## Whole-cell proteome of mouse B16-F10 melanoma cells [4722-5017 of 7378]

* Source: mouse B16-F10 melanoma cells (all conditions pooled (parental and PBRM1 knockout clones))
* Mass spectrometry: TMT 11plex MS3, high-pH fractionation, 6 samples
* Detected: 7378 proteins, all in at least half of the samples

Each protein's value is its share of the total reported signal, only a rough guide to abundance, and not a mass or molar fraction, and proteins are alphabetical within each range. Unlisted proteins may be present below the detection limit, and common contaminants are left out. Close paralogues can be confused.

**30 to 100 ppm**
{"symbol": "Abcd1", "description": "ATP-binding cassette sub-family D member 1"}
{"symbol": "Acot8", "description": "Acyl-coenzyme A thioesterase 8"}
{"symbol": "Acss2", "description": "Acetyl-coenzyme A synthetase, cytoplasmic"}
{"symbol": "Ada", "description": "Adenosine deaminase"}
{"symbol": "Aebp2", "description": "Zinc finger protein AEBP2"}
{"symbol": "Ahdc1", "description": "Transcription factor Gibbin"}
{"symbol": "Aida", "description": "Axin interactor, dorsalization-associated protein"}
{"symbol": "Alg1", "description": "Chitobiosyldiphosphodolichol beta-mannosyltransferase"}
{"symbol": "Alg10b", "description": "Dol-P-Glc:Glc(2)Man(9)GlcNAc(2)-PP-Dol alpha-1,2-glucosyltransferase"}
{"symbol": "Aplf", "description": "Aprataxin and PNK-like factor"}
{"symbol": "Aptx", "description": "Aprataxin"}
{"symbol": "Ark2n", "description": "Protein ARK2N"}
{"symbol": "Arl6ip6", "description": "ADP-ribosylation factor-like protein 6-interacting protein 6"}
{"symbol": "Arnt", "description": "Aryl hydrocarbon receptor nuclear translocator"}
{"symbol": "Asxl2", "description": "Putative Polycomb group protein ASXL2"}
{"symbol": "Atf1", "description": "Cyclic AMP-dependent transcription factor ATF-1"}
{"symbol": "Atp11c", "description": "Phospholipid-transporting ATPase 11C"}
{"symbol": "Atp5if1", "description": "ATPase inhibitor, mitochondrial"}
{"symbol": "B3galt6", "description": "Beta-1,3-galactosyltransferase 6"}
{"symbol": "Bcor", "description": "BCL-6 corepressor"}
{"symbol": "Bend3", "description": "BEN domain-containing protein 3"}
{"symbol": "Bod1", "description": "Biorientation of chromosomes in cell division protein 1"}
{"symbol": "Brat1", "description": "Integrator complex assembly factor BRAT1"}
{"symbol": "Brf1", "description": "Transcription factor IIIB 90 kDa subunit"}
{"symbol": "C1galt1", "description": "Glycoprotein-N-acetylgalactosamine 3-beta-galactosyltransferase 1"}
{"symbol": "Caap1", "description": "Caspase activity and apoptosis inhibitor 1"}
{"symbol": "Casp8ap2", "description": "CASP8-associated protein 2"}
{"symbol": "Cbll1", "description": "E3 ubiquitin-protein ligase Hakai"}
{"symbol": "Ccdc102a", "description": "Coiled-coil domain-containing protein 102A"}
{"symbol": "Ccdc9", "description": "Coiled-coil domain-containing protein 9"}
{"symbol": "Ccdc97", "description": "Coiled-coil domain-containing protein 97"}
{"symbol": "Cd81", "description": "CD81 antigen"}
{"symbol": "Cdc42ep4", "description": "Cdc42 effector protein 4"}
{"symbol": "Cep43", "description": "Centrosomal protein 43"}
{"symbol": "Chmp6", "description": "Charged multivesicular body protein 6"}
{"symbol": "Cic", "description": "Protein capicua homolog"}
{"symbol": "Cnot7", "description": "CCR4-NOT transcription complex subunit 7"}
{"symbol": "Commd1", "description": "COMM domain-containing protein 1"}
{"symbol": "Commd2", "description": "COMM domain-containing protein 2"}
{"symbol": "Crppa", "description": "D-ribitol-5-phosphate cytidylyltransferase"}
{"symbol": "Crtc3", "description": "CREB-regulated transcription coactivator 3"}
{"symbol": "Ctsl", "description": "Procathepsin L"}
{"symbol": "Daglb", "description": "Diacylglycerol lipase-beta"}
{"symbol": "Dctpp1", "description": "dCTP pyrophosphatase 1"}
{"symbol": "Ddx11", "description": "ATP-dependent DNA helicase DDX11"}
{"symbol": "Dennd6a", "description": "Protein DENND6A"}
{"symbol": "Deptor", "description": "DEP domain-containing mTOR-interacting protein"}
{"symbol": "Dgat1", "description": "Diacylglycerol O-acyltransferase 1"}
{"symbol": "Dgkz", "description": "Diacylglycerol kinase zeta"}
{"symbol": "Dhx40", "description": "Probable ATP-dependent RNA helicase DHX40"}
{"symbol": "Dmd", "description": "Dystrophin"}
{"symbol": "Dnajb12", "description": "DnaJ homolog subfamily B member 12"}
{"symbol": "Dop1a", "description": "Protein DOP1A"}
{"symbol": "Dpagt1", "description": "UDP-N-acetylglucosamine--dolichyl-phosphate N-acetylglucosaminephosphotransferase"}
{"symbol": "Dph7", "description": "Diphthine methyltransferase"}
{"symbol": "Dpp8", "description": "Dipeptidyl peptidase 8"}
{"symbol": "Dtl", "description": "Denticleless protein homolog"}
{"symbol": "Epn2", "description": "Epsin-2"}
{"symbol": "Evc2", "description": "Limbin"}
{"symbol": "Exd2", "description": "Exonuclease 3'-5' domain-containing protein 2"}
{"symbol": "Exosc4", "description": "Exosome complex component RRP41"}
{"symbol": "Extl2", "description": "Exostosin-like 2"}
{"symbol": "Fahd1", "description": "Oxaloacetate tautomerase FAHD1, mitochondrial"}
{"symbol": "Fbxl20", "description": "F-box/LRR-repeat protein 20"}
{"symbol": "Fbxo28", "description": "F-box only protein 28"}
{"symbol": "Fbxw11", "description": "F-box/WD repeat-containing protein 11"}
{"symbol": "Fez2", "description": "Fasciculation and elongation protein zeta-2"}
{"symbol": "Foxp4", "description": "Forkhead box protein P4"}
{"symbol": "Fry", "description": "Protein furry homolog"}
{"symbol": "Gab1", "description": "GRB2-associated-binding protein 1"}
{"symbol": "Gabpb2", "description": "GA-binding protein subunit beta-2"}
{"symbol": "Gas2l3", "description": "GAS2-like protein 3"}
{"symbol": "Gen1", "description": "Flap endonuclease GEN homolog 1"}
{"symbol": "Glrx2", "description": "Glutaredoxin-2, mitochondrial"}
{"symbol": "Golga7", "description": "Golgin subfamily A member 7"}
{"symbol": "Gpn3", "description": "GPN-loop GTPase 3"}
{"symbol": "Gpsm2", "description": "G-protein-signaling modulator 2"}
{"symbol": "Grcc10", "description": "Protein C10"}
{"symbol": "Gsdmc", "description": "Gasdermin-C"}
{"symbol": "Gtf2h3", "description": "General transcription factor IIH subunit 3"}
{"symbol": "Hdac4", "description": "Histone deacetylase 4"}
{"symbol": "Hdhd5", "description": "Haloacid dehalogenase-like hydrolase domain-containing 5"}
{"symbol": "Hmbox1", "description": "Homeobox-containing protein 1"}
{"symbol": "Hmgcr", "description": "3-hydroxy-3-methylglutaryl-coenzyme A reductase"}
{"symbol": "Homer3", "description": "Homer protein homolog 3"}
{"symbol": "Iah1", "description": "Isoamyl acetate-hydrolyzing esterase 1 homolog"}
{"symbol": "Inpp5a", "description": "Inositol polyphosphate-5-phosphatase A"}
{"symbol": "Itgb3", "description": "Integrin beta-3"}
{"symbol": "Kdelr1", "description": "ER lumen protein-retaining receptor 1"}
{"symbol": "Kgd4", "description": "Alpha-ketoglutarate dehydrogenase component 4"}
{"symbol": "Khdc4", "description": "KH homology domain-containing protein 4"}
{"symbol": "Klhdc3", "description": "Kelch domain-containing protein 3"}
{"symbol": "Lamtor3", "description": "Ragulator complex protein LAMTOR3"}
{"symbol": "Lman2l", "description": "VIP36-like protein"}
{"symbol": "Ly75", "description": "Lymphocyte antigen 75"}
{"symbol": "Lyset", "description": "Lysosomal enzyme trafficking factor"}
{"symbol": "Lzts2", "description": "Leucine zipper putative tumor suppressor 2"}
{"symbol": "Marf1", "description": "Meiosis regulator and mRNA stability factor 1"}
{"symbol": "Mars2", "description": "Methionine--tRNA ligase, mitochondrial"}
{"symbol": "Med30", "description": "Mediator of RNA polymerase II transcription subunit 30"}
{"symbol": "Mettl14", "description": "N(6)-adenosine-methyltransferase non-catalytic subunit METTL14"}
{"symbol": "Micall1", "description": "MICAL-like protein 1"}
{"symbol": "Micu2", "description": "Calcium uptake protein 2, mitochondrial"}
{"symbol": "Mink1", "description": "Misshapen-like kinase 1"}
{"symbol": "Mmp14", "description": "Matrix metalloproteinase-14"}
{"symbol": "Mphosph6", "description": "M-phase phosphoprotein 6"}
{"symbol": "Mrpl20", "description": "Large ribosomal subunit protein bL20m"}
{"symbol": "Mrpl23", "description": "Large ribosomal subunit protein uL23m"}
{"symbol": "Mrpl43", "description": "Large ribosomal subunit protein mL43"}
{"symbol": "Mrps21", "description": "Small ribosomal subunit protein bS21m"}
{"symbol": "Mtrf1l", "description": "Peptide chain release factor 1-like, mitochondrial"}
{"symbol": "Mycbp", "description": "c-Myc-binding protein"}
{"symbol": "Myo9a", "description": "Unconventional myosin-IXa"}
{"symbol": "Naf1", "description": "H/ACA ribonucleoprotein complex non-core subunit NAF1"}
{"symbol": "Nav3", "description": "Neuron navigator 3"}
{"symbol": "Nbeal2", "description": "Neurobeachin-like protein 2"}
{"symbol": "Ncoa6", "description": "Nuclear receptor coactivator 6"}
{"symbol": "Ndufa11", "description": "NADH dehydrogenase [ubiquinone] 1 alpha subcomplex subunit 11"}
{"symbol": "Nectin2", "description": "Nectin-2"}
{"symbol": "Nepro", "description": "Nucleolus and neural progenitor protein"}
{"symbol": "Nherf2", "description": "Na(+)/H(+) exchange regulatory cofactor NHE-RF2"}
{"symbol": "Nqo2", "description": "Ribosyldihydronicotinamide dehydrogenase [quinone]"}
{"symbol": "Nradd", "description": "Death domain-containing membrane protein NRADD"}
{"symbol": "Nrp1", "description": "Neuropilin-1"}
{"symbol": "Nsun6", "description": "tRNA (cytosine(72)-C(5))-methyltransferase NSUN6"}
{"symbol": "Nudt19", "description": "Acyl-coenzyme A diphosphatase NUDT19"}
{"symbol": "Ofd1", "description": "Centriole and centriolar satellite protein OFD1"}
{"symbol": "Pacs2", "description": "Phosphofurin acidic cluster sorting protein 2"}
{"symbol": "Parp12", "description": "Protein mono-ADP-ribosyltransferase PARP12"}
{"symbol": "Parp9", "description": "Protein mono-ADP-ribosyltransferase PARP9"}
{"symbol": "Pcolce", "description": "Procollagen C-endopeptidase enhancer 1"}
{"symbol": "Pepd", "description": "Xaa-Pro dipeptidase"}
{"symbol": "Phc1", "description": "Polyhomeotic-like protein 1"}
{"symbol": "Pi4k2b", "description": "Phosphatidylinositol 4-kinase type 2-beta"}
{"symbol": "Pign", "description": "GPI ethanolamine phosphate transferase 1"}
{"symbol": "Pip4k2b", "description": "Phosphatidylinositol 5-phosphate 4-kinase type-2 beta"}
{"symbol": "Pip5k1a", "description": "Phosphatidylinositol 4-phosphate 5-kinase type-1 alpha"}
{"symbol": "Plaat3", "description": "Phospholipase A and acyltransferase 3"}
{"symbol": "Plcg2", "description": "1-phosphatidylinositol 4,5-bisphosphate phosphodiesterase gamma-2"}
{"symbol": "Pnpla2", "description": "Patatin-like phospholipase domain-containing protein 2"}
{"symbol": "Pole4", "description": "DNA polymerase epsilon subunit 4"}
{"symbol": "Polr2m", "description": "DNA-directed RNA polymerase II subunit GRINL1A"}
{"symbol": "Pphln1", "description": "Periphilin-1"}
{"symbol": "Ppie", "description": "Peptidyl-prolyl cis-trans isomerase E"}
{"symbol": "Ppil4", "description": "Peptidyl-prolyl cis-trans isomerase-like 4"}
{"symbol": "Prkaa2", "description": "5'-AMP-activated protein kinase catalytic subunit alpha-2"}
{"symbol": "Prmt6", "description": "Protein arginine N-methyltransferase 6"}
{"symbol": "Prorp", "description": "Mitochondrial ribonuclease P catalytic subunit"}
{"symbol": "Psen1", "description": "Presenilin-1"}
{"symbol": "Pten", "description": "Phosphatidylinositol 3,4,5-trisphosphate 3-phosphatase and dual-specificity protein phosphatase PTEN"}
{"symbol": "Pttg1", "description": "Securin"}
{"symbol": "Rab3a", "description": "Ras-related protein Rab-3A"}
{"symbol": "Rab6b", "description": "Ras-related protein Rab-6B"}
{"symbol": "Rab9a", "description": "Ras-related protein Rab-9A"}
{"symbol": "Rabl3", "description": "Rab-like protein 3"}
{"symbol": "Rad23a", "description": "UV excision repair protein RAD23 homolog A"}
{"symbol": "Rad51ap1", "description": "RAD51-associated protein 1"}
{"symbol": "Rai1", "description": "Retinoic acid-induced protein 1"}
{"symbol": "Rap1a", "description": "Ras-related protein Rap-1A"}
{"symbol": "Rassf2", "description": "Ras association domain-containing protein 2"}
{"symbol": "Rcbtb1", "description": "RCC1 and BTB domain-containing protein 1"}
{"symbol": "Recql5", "description": "ATP-dependent DNA helicase Q5"}
{"symbol": "Retreg3", "description": "Reticulophagy regulator 3"}
{"symbol": "Rgs3", "description": "Regulator of G-protein signaling 3"}
{"symbol": "Riok2", "description": "Serine/threonine-protein kinase RIO2"}
{"symbol": "Rmdn1", "description": "Regulator of microtubule dynamics protein 1"}
{"symbol": "Rmnd1", "description": "Required for meiotic nuclear division protein 1 homolog"}
{"symbol": "Rnf34", "description": "E3 ubiquitin-protein ligase RNF34"}
{"symbol": "Rsbn1", "description": "Lysine-specific demethylase 9"}
{"symbol": "Rsrc2", "description": "Arginine/serine-rich coiled-coil protein 2"}
{"symbol": "Rybp", "description": "RING1 and YY1-binding protein"}
{"symbol": "Samd9l", "description": "Sterile alpha motif domain-containing protein 9-like"}
{"symbol": "Sdf2", "description": "Stromal cell-derived factor 2"}
{"symbol": "Sdf2l1", "description": "Stromal cell-derived factor 2-like protein 1"}
{"symbol": "Senp8", "description": "Sentrin-specific protease 8"}
{"symbol": "Sesn2", "description": "Sestrin-2"}
{"symbol": "Sh2b1", "description": "SH2B adapter protein 1"}
{"symbol": "Sik2", "description": "Serine/threonine-protein kinase SIK2"}
{"symbol": "Sipa1l3", "description": "Signal-induced proliferation-associated 1-like protein 3"}
{"symbol": "Sirt7", "description": "NAD-dependent protein deacetylase sirtuin-7"}
{"symbol": "Slc35a2", "description": "UDP-galactose translocator"}
{"symbol": "Slc7a6os", "description": "Probable RNA polymerase II nuclear localization protein SLC7A6OS"}
{"symbol": "Slirp", "description": "SRA stem-loop-interacting RNA-binding protein, mitochondrial"}
{"symbol": "Smcr8", "description": "Guanine nucleotide exchange protein SMCR8"}
{"symbol": "Smg9", "description": "Nonsense-mediated mRNA decay factor SMG9"}
{"symbol": "Snca", "description": "Alpha-synuclein"}
{"symbol": "Snx30", "description": "Sorting nexin-30"}
{"symbol": "Sod1", "description": "Superoxide dismutase [Cu-Zn]"}
{"symbol": "Spast", "description": "Spastin"}
{"symbol": "Spred1", "description": "Sprouty-related, EVH1 domain-containing protein 1"}
{"symbol": "Stom", "description": "Stomatin"}
{"symbol": "Strada", "description": "STE20-related kinase adapter protein alpha"}
{"symbol": "Stx16", "description": "Syntaxin-16"}
{"symbol": "Stx17", "description": "Syntaxin-17"}
{"symbol": "Stx6", "description": "Syntaxin-6"}
{"symbol": "Tcf20", "description": "Transcription factor 20"}
{"symbol": "Terf2", "description": "Telomeric repeat-binding factor 2"}
{"symbol": "Tfcp2", "description": "Alpha-globin transcription factor CP2"}
{"symbol": "Tfdp1", "description": "Transcription factor Dp-1"}
{"symbol": "Tgfbrap1", "description": "Transforming growth factor-beta receptor-associated protein 1"}
{"symbol": "Tmlhe", "description": "Trimethyllysine dioxygenase, mitochondrial"}
{"symbol": "Tnfaip2", "description": "Tumor necrosis factor alpha-induced protein 2"}
{"symbol": "Trim26", "description": "Tripartite motif-containing protein 26"}
{"symbol": "Tuba1c", "description": "Tubulin alpha-1C chain"}
{"symbol": "Tysnd1", "description": "Peroxisomal leader peptide-processing protease"}
{"symbol": "Tyw3", "description": "tRNA wybutosine-synthesizing protein 3 homolog"}
{"symbol": "Ube2e1", "description": "Ubiquitin-conjugating enzyme E2 E1"}
{"symbol": "Uevld", "description": "Ubiquitin-conjugating enzyme E2 variant 3"}
{"symbol": "Unc119", "description": "Protein unc-119 homolog A"}
{"symbol": "Uqcrh", "description": "Cytochrome b-c1 complex subunit 6, mitochondrial"}
{"symbol": "Usp46", "description": "Ubiquitin carboxyl-terminal hydrolase 46"}
{"symbol": "Vangl2", "description": "Vang-like protein 2"}
{"symbol": "Wars2", "description": "Tryptophan--tRNA ligase, mitochondrial"}
{"symbol": "Wdsub1", "description": "WD repeat, SAM and U-box domain-containing protein 1"}
{"symbol": "Wwtr1", "description": "WW domain-containing transcription regulator protein 1"}
{"symbol": "Xylb", "description": "Xylulose kinase"}
{"symbol": "Yrdc", "description": "Threonylcarbamoyl-AMP synthase"}
{"symbol": "Zbtb33", "description": "Transcriptional regulator Kaiso"}
{"symbol": "Zbtb45", "description": "Zinc finger and BTB domain-containing protein 45"}
{"symbol": "Zfp2", "description": "Zinc finger protein ZFP2"}
{"symbol": "Zfp36l2", "description": "mRNA decay activator protein ZFP36L2"}
{"symbol": "Zfyve26", "description": "Zinc finger FYVE domain-containing protein 26"}
{"symbol": "Znf280c", "description": "Zinc finger protein 280C"}
{"symbol": "Znf330", "description": "Zinc finger protein 330"}
{"symbol": "Zscan21", "description": "Zinc finger and SCAN domain-containing protein 21"}

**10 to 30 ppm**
{"gene": "Adat2", "protein_name": "tRNA-specific adenosine deaminase 2"}
{"gene": "Adgre5", "protein_name": "Adhesion G protein-coupled receptor E5"}
{"gene": "Alas1", "protein_name": "5-aminolevulinate synthase, non-specific, mitochondrial"}
{"gene": "Anapc10", "protein_name": "Anaphase-promoting complex subunit 10"}
{"gene": "Carhsp1", "protein_name": "Calcium-regulated heat stable protein 1"}
{"gene": "Casd1", "protein_name": "N-acetylneuraminate (7)9-O-acetyltransferase"}
{"gene": "Ccdc167", "protein_name": "Coiled-coil domain-containing protein 167"}
{"gene": "Ccne1", "protein_name": "G1/S-specific cyclin-E1"}
{"gene": "Cdc34", "protein_name": "Ubiquitin-conjugating enzyme E2 R1"}
{"gene": "Cep128", "protein_name": "Centrosomal protein of 128 kDa"}
{"gene": "Cep152", "protein_name": "Centrosomal protein of 152 kDa"}
{"gene": "Cep41", "protein_name": "Centrosomal protein of 41 kDa"}
{"gene": "Cep85", "protein_name": "Centrosomal protein of 85 kDa"}
{"gene": "Chst14", "protein_name": "Carbohydrate sulfotransferase 14"}
{"gene": "Colgalt1", "protein_name": "Procollagen galactosyltransferase 1"}
{"gene": "Cr1l", "protein_name": "Complement component receptor 1-like protein"}
{"gene": "Dffa", "protein_name": "DNA fragmentation factor subunit alpha"}
{"gene": "Dgkd", "protein_name": "Diacylglycerol kinase delta"}
{"gene": "Dnajc21", "protein_name": "DnaJ homolog subfamily C member 21"}
{"gene": "Dse", "protein_name": "Dermatan-sulfate epimerase"}
{"gene": "Dsn1", "protein_name": "Kinetochore-associated protein DSN1 homolog"}
{"gene": "Dusp12", "protein_name": "Dual specificity protein phosphatase 12"}
{"gene": "Eef1akmt4", "protein_name": "EEF1A lysine methyltransferase 4"}
{"gene": "Faim", "protein_name": "Fas apoptotic inhibitory molecule 1"}
{"gene": "Fam111a", "protein_name": "Serine protease FAM111A"}
{"gene": "Fam83d", "protein_name": "Protein FAM83D"}
{"gene": "Fat3", "protein_name": "Protocadherin Fat 3"}
{"gene": "Frmd8", "protein_name": "FERM domain-containing protein 8"}
{"gene": "Gemin7", "protein_name": "Gem-associated protein 7"}
{"gene": "Golt1b", "protein_name": "Vesicle transport protein GOT1B"}
{"gene": "Gtf2a1", "protein_name": "Transcription initiation factor IIA subunit 1"}
{"gene": "Hdhd2", "protein_name": "Haloacid dehalogenase-like hydrolase domain-containing protein 2"}
{"gene": "Irgq", "protein_name": "Immunity-related GTPase family Q protein"}
{"gene": "Katna1", "protein_name": "Katanin p60 ATPase-containing subunit A1"}
{"gene": "Keap1", "protein_name": "Kelch-like ECH-associated protein 1"}
{"gene": "Lrp4", "protein_name": "Low-density lipoprotein receptor-related protein 4"}
{"gene": "Lsm8", "protein_name": "U6 snRNA-associated Sm-like protein LSm8"}
{"gene": "Magi1", "protein_name": "Membrane-associated guanylate kinase, WW and PDZ domain-containing protein 1"}
{"gene": "Mecp2", "protein_name": "Methyl-CpG-binding protein 2"}
{"gene": "Mocs2", "protein_name": "Molybdopterin synthase sulfur carrier subunit"}
{"gene": "Mrpl32", "protein_name": "Large ribosomal subunit protein bL32m"}
{"gene": "Mrpl48", "protein_name": "Large ribosomal subunit protein mL48"}
{"gene": "Mrpl54", "protein_name": "Large ribosomal subunit protein mL54"}
{"gene": "Myl6b", "protein_name": "Myosin light chain 6B"}
{"gene": "Ndufab1", "protein_name": "Acyl carrier protein, mitochondrial"}
{"gene": "Ntmt1", "protein_name": "N-terminal Xaa-Pro-Lys N-methyltransferase 1"}
{"gene": "Ophn1", "protein_name": "Oligophrenin-1"}
{"gene": "Pacs1", "protein_name": "Phosphofurin acidic cluster sorting protein 1"}
{"gene": "Pi4kb", "protein_name": "Phosphatidylinositol 4-kinase beta"}
{"gene": "Pinx1", "protein_name": "PIN2/TERF1-interacting telomerase inhibitor 1"}
{"gene": "Q80WR5", "protein_name": "UPF0688 protein C1orf174 homolog"}
{"gene": "Rell1", "protein_name": "RELT-like protein 1"}
{"gene": "Rexo1", "protein_name": "RNA exonuclease 1 homolog"}
{"gene": "Rnaseh2c", "protein_name": "Ribonuclease H2 subunit C"}
{"gene": "Rpusd3", "protein_name": "Mitochondrial mRNA pseudouridine synthase Rpusd3"}
{"gene": "Runx1", "protein_name": "Runt-related transcription factor 1"}
{"gene": "Sdhc", "protein_name": "Succinate dehydrogenase cytochrome b560 subunit, mitochondrial"}
{"gene": "Senp5", "protein_name": "Sentrin-specific protease 5"}
{"gene": "Sipa1l2", "protein_name": "Signal-induced proliferation-associated 1-like protein 2"}
{"gene": "Slc25a40", "protein_name": "Mitochondrial glutathione transporter SLC25A40"}
{"gene": "Slc4a2", "protein_name": "Anion exchange protein 2"}
{"gene": "Smarcd3", "protein_name": "SWI/SNF-related matrix-associated actin-dependent regulator of chromatin subfamily D member 3"}
{"gene": "Smpd1", "protein_name": "Sphingomyelin phosphodiesterase"}
{"gene": "Tceanc2", "protein_name": "Transcription elongation factor A N-terminal and central domain-containing protein 2"}
{"gene": "Tmed5", "protein_name": "Transmembrane emp24 domain-containing protein 5"}
{"gene": "Tmem63a", "protein_name": "Mechanosensitive cation channel TMEM63A"}
{"gene": "Tmem65", "protein_name": "Transmembrane protein 65"}
{"gene": "Tspan15", "protein_name": "Tetraspanin-15"}
{"gene": "Ttl", "protein_name": "Tubulin--tyrosine ligase"}
{"gene": "Ubl5", "protein_name": "Ubiquitin-like protein 5"}
{"gene": "Zdhhc5", "protein_name": "Palmitoyltransferase ZDHHC5"}